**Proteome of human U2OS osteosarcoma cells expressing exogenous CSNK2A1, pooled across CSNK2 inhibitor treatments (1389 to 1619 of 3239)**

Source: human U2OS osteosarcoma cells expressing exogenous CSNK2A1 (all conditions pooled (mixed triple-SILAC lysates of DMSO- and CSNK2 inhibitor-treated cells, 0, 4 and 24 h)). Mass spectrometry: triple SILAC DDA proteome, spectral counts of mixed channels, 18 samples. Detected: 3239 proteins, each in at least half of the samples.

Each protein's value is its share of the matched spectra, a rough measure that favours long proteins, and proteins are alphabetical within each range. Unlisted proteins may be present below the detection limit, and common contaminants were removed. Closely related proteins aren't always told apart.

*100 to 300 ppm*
Abl interactor 1 (ABI1); 3-ketoacyl-CoA thiolase, peroxisomal (ACAA1); Acetyl-CoA carboxylase 2 (ACACB/ACACA); Golgi resident protein GCP60 (ACBD3); Acyl-coenzyme A thioesterase 9, mitochondrial (ACOT9); Beta-centractin (ACTR1B); Gamma-adducin (ADD3); ADP-ribosylhydrolase ARH3 (ADPRS); Protein argonaute-2 (AGO2); S-adenosylhomocysteine hydrolase-like protein 1 (AHCYL1); Apoptosis-inducing factor 1, mitochondrial (AIFM1); GTP:AMP phosphotransferase AK3, mitochondrial (AK3); Aflatoxin B1 aldehyde reductase member 2 (AKR7A2/AKR7L); Aldehyde dehydrogenase, dimeric NADP-preferring (ALDH3A1/ALDH3B1/ALDH3B2/…); AP-1 complex subunit sigma-1A (AP1S1); AP-3 complex subunit beta-1 (AP3B1/AP3B2); AP-3 complex subunit mu-1 (AP3M1); ADP-ribosylation factor 6 (ARF6); PRA1 family protein 3 (ARL6IP5); Actin-related protein 2/3 complex subunit 4 (ARPC4); Tether containing UBX domain for GLUT4 (ASPSCR1); Ubiquitin-like-conjugating enzyme ATG3 (ATG3); Plasma membrane calcium-transporting ATPase 4 (ATP2B4).
V-type proton ATPase subunit E 1 (ATP6V1E1/ATP6V1E2); Large proline-rich protein BAG6 (BAG6); Bcl-2-associated transcription factor 1 (BCLAF1); 3'(2'),5'-bisphosphate nucleotidase 1 (BPNT1); Bystin (BYSL); Carbonic anhydrase 2 (CA2); Chromobox protein homolog 5 (CBX5); Coiled-coil domain-containing protein 6 (CCDC6); CD59 glycoprotein (CD59); Cysteine dioxygenase type 1 (CDO1); Cofilin-2 (CFL2); Protein cholesin (CHLSN); Calcineurin B homologous protein 1 (CHP1); CDGSH iron-sulfur domain-containing protein 1 (CISD1); CDGSH iron-sulfur domain-containing protein 2 (CISD2); Clathrin interactor 1 (CLINT1); Clusterin (CLU); N-acylneuraminate cytidylyltransferase (CMAS); Protein canopy homolog 2 (CNPY2); COMM domain-containing protein 4 (COMMD4); COP9 signalosome complex subunit 5 (COPS5); COP9 signalosome complex subunit 6 (COPS6); Coatomer subunit zeta-1 (COPZ1).
Dihydropyrimidinase-related protein 1 (CRMP1); Cysteine and glycine-rich protein 2 (CSRP2); Cleavage stimulation factor subunit 1 (CSTF1); C-terminal-binding protein 2 (CTBP2); Cullin-2 (CUL2); Cullin-4A (CUL4A); Small ribosomal subunit protein mS29 (DAP3); Aspartate--tRNA ligase, mitochondrial (DARS2); Deoxycytidine kinase (DCK); Dynactin subunit 4 (DCTN4); DCN1-like protein 1 (DCUN1D1); Probable ATP-dependent RNA helicase DDX23 (DDX23); ATP-dependent RNA helicase DDX50 (DDX50); Density-regulated protein (DENR); Protein diaphanous homolog 1 (DIAPH1); Exosome complex exonuclease RRP44 (DIS3); DnaJ homolog subfamily C member 13 (DNAJC13); DnaJ homolog subfamily C member 9 (DNAJC9); Zinc finger protein ubi-d4 (DPF2); Dolichol-phosphate mannosyltransferase subunit 1 (DPM1); Dynein light chain 1, cytoplasmic (DYNLL1); Probable rRNA-processing protein EBP2 (EBNA1BP2); Translation initiation factor eIF2B subunit epsilon (EIF2B5).
Echinoderm microtubule-associated protein-like 4 (EML4); Enhancer of rudimentary homolog (ERH); Exosome complex component RRP4 (EXOSC2); Exosome complex component RRP40 (EXOSC3); Exosome complex component MTR3 (EXOSC6); Oxaloacetate tautomerase FAHD1, mitochondrial (FAHD1); F-box/LRR-repeat protein 18 (FBXL18); Squalene synthase (FDFT1); Peptidyl-prolyl cis-trans isomerase FKBP10 (FKBP10); Peptidyl-prolyl cis-trans isomerase FKBP1A (FKBP1A); Peptidyl-prolyl cis-trans isomerase FKBP8 (FKBP8); Flotillin-1 (FLOT1); Flotillin-2 (FLOT2); Alpha-ketoglutarate-dependent dioxygenase FTO (FTO); Mannose-1-phosphate guanylyltransferase regulatory subunit alpha (GMPPA); Guanine nucleotide-binding protein G(o) subunit alpha (GNAO1); N-acetylglucosamine-6-sulfatase (GNS); Glutathione S-transferase kappa 1 (GSTK1); Maleylacetoacetate isomerase (GSTZ1); General transcription factor IIF subunit 1 (GTF2F1); Hydroxyacyl-coenzyme A dehydrogenase, mitochondrial (HADH); HEAT repeat-containing protein 6 (HEATR6); Huntingtin-interacting protein 1-related protein (HIP1R).
Putative HLA class I histocompatibility antigen, alpha chain H (HLA-H/HLA-A/HLA-F); HCLS1-binding protein 3 (HS1BP3); Interferon-induced protein with tetratricopeptide repeats 5 (IFIT5); 2-hydroxyacyl-CoA lyase 2 (ILVBL); Inverted formin-2 (INF2); Importin-11 (IPO11); Ras GTPase-activating-like protein IQGAP3 (IQGAP3); Integrin alpha-2 (ITGA2); Inosine triphosphate pyrophosphatase (ITPA); Jupiter microtubule associated homolog 1 (JPT1); Kinesin-like protein KIF2A (KIF2A); Lysosome-associated membrane glycoprotein 1 (LAMP1); Glutathione S-transferase LANCL1 (LANCL1); LanC-like protein 2 (LANCL2); Mitochondrial proton/calcium exchanger protein (LETM1); Vesicular integral-membrane protein VIP36 (LMAN2); Leucine-rich repeat flightless-interacting protein 1 (LRRFIP1); Leucine zipper protein 1 (LUZP1); Microtubule-actin cross-linking factor 1, isoforms 1/2/3/4/5 (MACF1); Core histone macro-H2A.2 (MACROH2A2); Melanoma-associated antigen 1 (MAGEA1); Microtubule-associated protein 1S (MAP1S); Muscleblind-like protein 2 (MBNL2/MBNL1/MBNL3).
Mediator of DNA damage checkpoint protein 1 (MDC1); MTOR-associated protein MEAK7 (MEAK7); Microfibrillar-associated protein 1 (MFAP1); MOB kinase activator 1B (MOB1B); Helicase MOV-10 (MOV10); Large ribosomal subunit protein uL1m (MRPL1); Large ribosomal subunit protein bL19m (MRPL19); Small ribosomal subunit protein mS31 (MRPS31); mRNA turnover protein 4 homolog (MRTO4); Metallothionein-2 (MT2A/MT1G/MT1X/…); NADH dehydrogenase [ubiquinone] 1 alpha subcomplex subunit 10, mitochondrial (NDUFA10); NADH dehydrogenase [ubiquinone] 1 alpha subcomplex subunit 13 (NDUFA13); NADH dehydrogenase [ubiquinone] 1 beta subcomplex subunit 11, mitochondrial (NDUFB11); NADH dehydrogenase [ubiquinone] iron-sulfur protein 3, mitochondrial (NDUFS3); Negative elongation factor B (NELFB); Neuroguidin (NGDN); Protein Niban 2 (NIBAN2); Nucleolar complex protein 3 homolog (NOC3L); Polynucleotide 5'-hydroxyl-kinase NOL9 (NOL9); BOS complex subunit NOMO3 (NOMO3/NOMO1/NOMO2); Nitric oxide synthase-interacting protein (NOSIP); Cancer-related nucleoside-triphosphatase (NTPCR); Cytosolic Fe-S cluster assembly factor NUBP2 (NUBP2).
Nuclear pore complex protein Nup107 (NUP107); Nucleoporin Nup37 (NUP37); Nuclear pore complex protein Nup50 (NUP50); Nuclear pore glycoprotein p62 (NUP62); Oxysterol-binding protein-related protein 9 (OSBPL9); Embryonic polyadenylate-binding protein 2 (PABPN1L/PABPN1); Polyadenylate-binding protein-interacting protein 1 (PAIP1); PEST proteolytic signal-containing nuclear protein (PCNP); Programmed cell death protein 6 (PDCD6); Phosducin-like protein 3 (PDCL3); Peroxisomal targeting signal 1 receptor (PEX5); Serine/threonine-protein phosphatase PGAM5, mitochondrial (PGAM5); Serine/threonine-protein kinase N2 (PKN2); Pyridoxal phosphate homeostasis protein (PLPBP); Plastin-1 (PLS1); Phosphomannomutase 2 (PMM2); Pyridoxine-5'-phosphate oxidase (PNPO); Phosphopantothenate--cysteine ligase (PPCS); Liprin-beta-1 (PPFIBP1); Peptidyl-prolyl cis-trans isomerase D (PPID); RelA-associated inhibitor (PPP1R13L); Protein phosphatase 1 regulatory subunit 7 (PPP1R7); Polyglutamine-binding protein 1 (PQBP1).
DNA primase small subunit (PRIM1); 5'-AMP-activated protein kinase subunit gamma-1 (PRKAG1/PRKAG2); Interferon-inducible double-stranded RNA-dependent protein kinase activator A (PRKRA); U4/U6 small nuclear ribonucleoprotein Prp4 (PRPF4); Protein PRRC1 (PRRC1); Pumilio homolog 3 (PUM3); Transcriptional activator protein Pur-alpha (PURA); Ribonucleoprotein PTB-binding 1 (RAVER1); Splicing factor 45 (RBM17); mRNA cap guanine-N(7) methyltransferase (RNMT); RNA-binding protein with serine-rich domain 1 (RNPS1); Replication protein A 14 kDa subunit (RPA3); Ribulose-phosphate 3-epimerase-like protein 1 (RPEL1/RPE); Large ribosomal subunit protein eL29 (RPL29); Large ribosomal subunit protein eL33 (RPL35A); Ribosomal RNA processing protein 1 homolog B (RRP1B); Ras suppressor protein 1 (RSU1); Reticulon-3 (RTN3); Protein S100-A11 (S100A11); Small COPII coat GTPase SAR1A (SAR1A); Spliceosome associated factor 3, U4/U6 recycling protein (SART3); Secretory carrier-associated membrane protein 3 (SCAMP3); Syntenin-1 (SDCBP).
Protein transport protein Sec16A (SEC16A); Serpin B6 (SERPINB6); Endophilin-B1 (SH3GLB1); Endophilin-B2 (SH3GLB2); Large neutral amino acids transporter small subunit 1 (SLC7A5/SLC7A6/SLC7A7); SWI/SNF-related matrix-associated actin-dependent regulator of chromatin subfamily A member 4 (SMARCA4); SWI/SNF-related matrix-associated actin-dependent regulator of chromatin subfamily A containing DEAD/H box 1 (SMARCAD1); SWI/SNF-related matrix-associated actin-dependent regulator of chromatin subfamily B member 1 (SMARCB1); Sorting nexin-5 (SNX5); Sorting nexin-8 (SNX8); Superoxide dismutase [Mn], mitochondrial (SOD2); Splicing regulatory glutamine/lysine-rich protein 1 (SREK1); Signal recognition particle receptor subunit alpha (SRPRA); Serine/arginine-rich splicing factor 10 (SRSF10/SRSF12); Dolichyl-diphosphooligosaccharide--protein glycosyltransferase subunit STT3B (STT3B); Succinate--CoA ligase [GDP-forming] subunit beta, mitochondrial (SUCLG2); Symplekin (SYMPK); TATA-binding protein-associated factor 2N (TAF15); Deoxyribonuclease TATDN1 (TATDN1); FAST kinase domain-containing protein 4 (TBRG4); THUMP domain-containing protein 1 (THUMPD1); TIP41-like protein (TIPRL); Transmembrane 9 superfamily member 3 (TM9SF3).
Transmembrane emp24 domain-containing protein 7 (TMED7); Transmembrane protein 214 (TMEM214); Transmembrane protein 33 (TMEM33); E3 ubiquitin-protein ligase TRIM4 (TRIM4); Pachytene checkpoint protein 2 homolog (TRIP13); Thioredoxin domain-containing protein 17 (TXNDC17); Ubiquitin-like modifier-activating enzyme 5 (UBA5); (E3-independent) E2 ubiquitin-conjugating enzyme (UBE2O); Ubiquitin-like domain-containing CTD phosphatase 1 (UBLCP1); UBX domain-containing protein 1 (UBXN1); Protein unc-13 homolog D (UNC13D); Ubiquitin carboxyl-terminal hydrolase 15 (USP15); U3 small nucleolar RNA-associated protein 15 homolog (UTP15); Synaptic vesicle membrane protein VAT-1 homolog-like (VAT1L); Vacuolar protein sorting-associated protein VTA1 homolog (VTA1); WD repeat-containing protein 18 (WDR18); WD repeat-containing protein 36 (WDR36); WD repeat-containing protein 5 (WDR5); WD repeat-containing protein 82 (WDR82); Pre-mRNA-splicing regulator WTAP (WTAP); Xaa-Pro aminopeptidase 1 (XPNPEP1); YLP motif-containing protein 1 (YLPM1); Zinc finger CCCH domain-containing protein 15 (ZC3H15).
Zinc finger protein 362 (ZNF362/ZNF384).